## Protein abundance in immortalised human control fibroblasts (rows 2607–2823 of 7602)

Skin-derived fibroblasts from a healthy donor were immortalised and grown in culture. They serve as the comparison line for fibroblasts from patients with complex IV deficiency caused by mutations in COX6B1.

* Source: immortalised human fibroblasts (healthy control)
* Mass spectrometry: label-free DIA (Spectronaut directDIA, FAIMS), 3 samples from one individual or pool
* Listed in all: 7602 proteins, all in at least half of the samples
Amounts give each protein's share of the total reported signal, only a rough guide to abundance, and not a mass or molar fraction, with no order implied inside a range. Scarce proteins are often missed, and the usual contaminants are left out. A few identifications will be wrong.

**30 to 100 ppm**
* AARS2, Alanine--tRNA ligase, mitochondrial
* ACACA, Acetyl-CoA carboxylase 1
* AK1, Adenylate kinase isoenzyme 1
* AKAP17A, A-kinase anchor protein 17A
* AKAP8L, A-kinase anchor protein 8-like
* ANTXR2, Anthrax toxin receptor 2
* AP1S1, AP-1 complex subunit sigma-1A
* AP3D1, AP-3 complex subunit delta-1
* ATP5MJ, ATP synthase F(0) complex subunit j, mitochondrial
* B4GALT1, Beta-1,4-galactosyltransferase 1
* BCAP29, B-cell receptor-associated protein 29
* BCKDHA, 2-oxoisovalerate dehydrogenase subunit alpha, mitochondrial
* BCL2L1, Bcl-2-like protein 1
* BCL2L13, Bcl-2-like protein 13
* BCS1L, Mitochondrial chaperone BCS1
* C11orf68, UPF0696 protein C11orf68
* CARS2, Probable cysteine--tRNA ligase, mitochondrial
* CASK, Peripheral plasma membrane protein CASK
* CAV2, Caveolin-2
* CCNK, Cyclin-K
* CD58, Lymphocyte function-associated antigen 3
* CDH11, Cadherin-11
* CEBPB, CCAAT/enhancer-binding protein beta
* CGGBP1, CGG triplet repeat-binding protein 1
* CHAF1A, Chromatin assembly factor 1 subunit A
* CHMP2A, Charged multivesicular body protein 2a
* CHORDC1, Cysteine and histidine-rich domain-containing protein 1
* CHTOP, Chromatin target of PRMT1 protein
* CIAPIN1, Anamorsin
* CIC, Protein capicua homolog
* CKS1B, Cyclin-dependent kinases regulatory subunit 1
* CLN5, Bis(monoacylglycero)phosphate synthase CLN5
* CMTR1, Cap-specific mRNA (nucleoside-2'-O-)-methyltransferase 1
* CNTROB, Centrobin
* COL4A1, Collagen alpha-1(IV) chain
* CRAT, Carnitine O-acetyltransferase
* DBT, Lipoamide acyltransferase component of branched-chain alpha-keto acid dehydrogenase complex, mitochondrial
* DDX20, Probable ATP-dependent RNA helicase DDX20
* DDX49, Probable ATP-dependent RNA helicase DDX49
* DHODH, Dihydroorotate dehydrogenase (quinone), mitochondrial
* DHRS1, Dehydrogenase/reductase SDR family member 1
* DLGAP5, Disks large-associated protein 5
* DOCK10, Dedicator of cytokinesis protein 10
* DRG2, Developmentally-regulated GTP-binding protein 2
* DUSP11, RNA/RNP complex-1-interacting phosphatase
* EARS2, Nondiscriminating glutamyl-tRNA synthetase EARS2, mitochondrial
* EDC3, Enhancer of mRNA-decapping protein 3
* EI24, Etoposide-induced protein 2.4 homolog
* EMC6, ER membrane protein complex subunit 6
* ENDOD1, Endonuclease domain-containing 1 protein
* EPN2, Epsin-2
* ERCC2, General transcription and DNA repair factor IIH helicase subunit XPD
* ERLEC1, Endoplasmic reticulum lectin 1
* ETFDH, Electron transfer flavoprotein-ubiquinone oxidoreductase, mitochondrial
* EXOSC1, Exosome complex component CSL4
* FASTKD2, FAST kinase domain-containing protein 2, mitochondrial
* FKBP5, Peptidyl-prolyl cis-trans isomerase FKBP5
* FMR1, Fragile X messenger ribonucleoprotein 1
* FRG1, Protein FRG1
* FYTTD1, UAP56-interacting factor
* GBP1, Guanylate-binding protein 1
* GDI1, Rab GDP dissociation inhibitor alpha
* GIGYF2, GRB10-interacting GYF protein 2
* GLIPR1, Glioma pathogenesis-related protein 1
* GLIPR2, Golgi-associated plant pathogenesis-related protein 1
* GLOD4, Glyoxalase domain-containing protein 4
* GLRX5, Glutaredoxin-related protein 5, mitochondrial
* GMPPA, Mannose-1-phosphate guanylyltransferase regulatory subunit alpha
* GNPAT, Dihydroxyacetone phosphate acyltransferase
* GOLGA5, Golgin subfamily A member 5
* GRN, Progranulin
* GTF2B, Transcription initiation factor IIB
* GTF3C2, General transcription factor 3C polypeptide 2
* GXYLT1, Glucoside xylosyltransferase 1
* HAX1, HCLS1-associated protein X-1
* HDHD5, Haloacid dehalogenase-like hydrolase domain-containing 5
* HECTD1, E3 ubiquitin-protein ligase HECTD1
* HLA-C, HLA class I histocompatibility antigen, C alpha chain
* HS2ST1, Heparan sulfate 2-O-sulfotransferase 1
* ISOC2, Isochorismatase domain-containing protein 2
* IST1, IST1 homolog
* ITFG1, T-cell immunomodulatory protein
* ITGA4, Integrin alpha-4
* ITPR3, Inositol 1,4,5-trisphosphate-gated calcium channel ITPR3
* KIFBP, KIF-binding protein
* KIN, DNA/RNA-binding protein KIN17
* LARP4B, La-related protein 4B
* LARP7, La-related protein 7
* LIG3, DNA ligase 3
* LPXN, Leupaxin
* LRRC40, Leucine-rich repeat-containing protein 40
* LSM5, U6 snRNA-associated Sm-like protein LSm5
* LUC7L3, Luc7-like protein 3
* LYRM7, Complex III assembly factor LYRM7
* MAD2L1, Mitotic spindle assembly checkpoint protein MAD2A
* MAP1A, Microtubule-associated protein 1A
* MAP7D1, MAP7 domain-containing protein 1
* MARK3, MAP/microtubule affinity-regulating kinase 3
* MCMBP, Mini-chromosome maintenance complex-binding protein
* MCRIP1, Mapk-regulated corepressor-interacting protein 1
* MED15, Mediator of RNA polymerase II transcription subunit 15
* MED17, Mediator of RNA polymerase II transcription subunit 17
* MFAP1, Microfibrillar-associated protein 1
* MGME1, Mitochondrial genome maintenance exonuclease 1
* MICU1, Calcium uptake protein 1, mitochondrial
* MICU2, Calcium uptake protein 2, mitochondrial
* MIPEP, Mitochondrial intermediate peptidase
* MLLT1, Protein ENL
* MMGT1, ER membrane protein complex subunit 5
* MOB4, MOB-like protein phocein
* MPST, 3-mercaptopyruvate sulfurtransferase
* MRM3, rRNA methyltransferase 3, mitochondrial
* MRPL28, Large ribosomal subunit protein bL28m
* MRPL52, Large ribosomal subunit protein mL52
* MRPL55, Large ribosomal subunit protein mL55
* MSMO1, Methylsterol monooxygenase 1
* MTOR, Serine/threonine-protein kinase mTOR
* MYO18A, Unconventional myosin-XVIIIa
* NCBP3, Nuclear cap-binding protein subunit 3
* NDUFB7, NADH dehydrogenase [ubiquinone] 1 beta subcomplex subunit 7
* NEDD4, E3 ubiquitin-protein ligase NEDD4
* NHERF1, Na(+)/H(+) exchange regulatory cofactor NHE-RF1
* NMI, N-myc-interactor
* NOB1, RNA-binding protein NOB1
* NOP9, Nucleolar protein 9
* NUP43, Nucleoporin Nup43
* NUP58, Nucleoporin p58/p45
* NXT1, NTF2-related export protein 1
* OPA3, Optic atrophy 3 protein
* OSBPL9, Oxysterol-binding protein-related protein 9
* PANX1, Pannexin-1
* PAWR, PRKC apoptosis WT1 regulator protein
* PCID2, PCI domain-containing protein 2
* PDHX, Pyruvate dehydrogenase protein X component, mitochondrial
* PEX3, Peroxisomal biogenesis factor 3
* PHF6, PHD finger protein 6
* PIP4K2C, Phosphatidylinositol 5-phosphate 4-kinase type-2 gamma
* PLAA, Phospholipase A-2-activating protein
* PLGRKT, Plasminogen receptor (KT)
* PLXNA1, Plexin-A1
* POGLUT1, Protein O-glucosyltransferase 1
* POGLUT2, Protein O-glucosyltransferase 2
* POLD2, DNA polymerase delta subunit 2
* POLR1B, DNA-directed RNA polymerase I subunit RPA2
* POLR2G, DNA-directed RNA polymerase II subunit RPB7
* PPAT, Amidophosphoribosyltransferase
* PPID, Peptidyl-prolyl cis-trans isomerase D
* PPIL2, RING-type E3 ubiquitin-protein ligase PPIL2
* PPIL4, Peptidyl-prolyl cis-trans isomerase-like 4
* PPP1R10, Serine/threonine-protein phosphatase 1 regulatory subunit 10
* PPP1R9B, Neurabin-2
* PPP2R2A, Serine/threonine-protein phosphatase 2A 55 kDa regulatory subunit B alpha isoform
* PPP2R5D, Serine/threonine-protein phosphatase 2A 56 kDa regulatory subunit delta isoform
* PPP4C, Serine/threonine-protein phosphatase 4 catalytic subunit
* PPP5C, Serine/threonine-protein phosphatase 5
* PRKAA1, 5'-AMP-activated protein kinase catalytic subunit alpha-1
* PRMT3, Protein arginine N-methyltransferase 3
* PRPF38B, Pre-mRNA-splicing factor 38B
* PRPSAP2, Phosphoribosyl pyrophosphate synthase-associated protein 2
* PTGR1, Prostaglandin reductase 1
* PUM2, Pumilio homolog 2
* PVR, Poliovirus receptor
* RABAC1, Prenylated Rab acceptor protein 1
* RAC2, Ras-related C3 botulinum toxin substrate 2
* RAP2B, Ras-related protein Rap-2b
* RBM19, Probable RNA-binding protein 19
* RBM6, RNA-binding protein 6
* RCC1L, RCC1-like G exchanging factor-like protein
* RDH14, Retinol dehydrogenase 14
* RELA, Transcription factor p65
* REXO4, RNA exonuclease 4
* RIOX1, Ribosomal oxygenase 1
* RRP36, Ribosomal RNA processing protein 36 homolog
* RUSF1, RUS family member 1
* SCAMP3, Secretory carrier-associated membrane protein 3
* SCO2, Protein SCO2 homolog, mitochondrial
* SDF2, Stromal cell-derived factor 2
* SDHC, Succinate dehydrogenase cytochrome b560 subunit, mitochondrial
* SELENOS, Selenoprotein S
* SLC25A20, Mitochondrial carnitine/acylcarnitine carrier protein
* SMDT1, Essential MCU regulator, mitochondrial
* SNRNP27, U4/U6.U5 small nuclear ribonucleoprotein 27 kDa protein
* SNX6, Sorting nexin-6
* SP110, Sp110 nuclear body protein
* SPOUT1, 28S rRNA (uridine-N(3))-methyltransferase
* STAT2, Signal transducer and activator of transcription 2
* STIM1, Stromal interaction molecule 1
* STRN, Striatin
* STRN4, Striatin-4
* STX8, Syntaxin-8
* TERF2IP, Telomeric repeat-binding factor 2-interacting protein 1
* TFB1M, Dimethyladenosine transferase 1, mitochondrial
* TFB2M, Dimethyladenosine transferase 2, mitochondrial
* TIMM10, Mitochondrial import inner membrane translocase subunit Tim10
* TIMM21, Mitochondrial import inner membrane translocase subunit Tim21
* TIPRL, TIP41-like protein
* TMEM115, Transmembrane protein 115
* TMEM230, Transmembrane protein 230
* TOE1, Target of EGR1 protein 1
* TOLLIP, Toll-interacting protein
* TSPYL1, Testis-specific Y-encoded-like protein 1
* TUBGCP2, Gamma-tubulin complex component 2
* TWIST1, Twist-related protein 1
* UBE4A, Ubiquitin conjugation factor E4 A
* UBLCP1, Ubiquitin-like domain-containing CTD phosphatase 1
* USP1, Ubiquitin carboxyl-terminal hydrolase 1
* UTP11, Probable U3 small nucleolar RNA-associated protein 11
* VMP1, Vacuole membrane protein 1
* VPS28, Vacuolar protein sorting-associated protein 28 homolog
* VPS45, Vacuolar protein sorting-associated protein 45
* WDR82, WD repeat-containing protein 82
* WFS1, Wolframin
* WNT5B, Protein Wnt-5b
* YIPF6, Protein YIPF6
* ZC3H13, Zinc finger CCCH domain-containing protein 13
* ZC3H18, Zinc finger CCCH domain-containing protein 18
* ZNF593, Zinc finger protein 593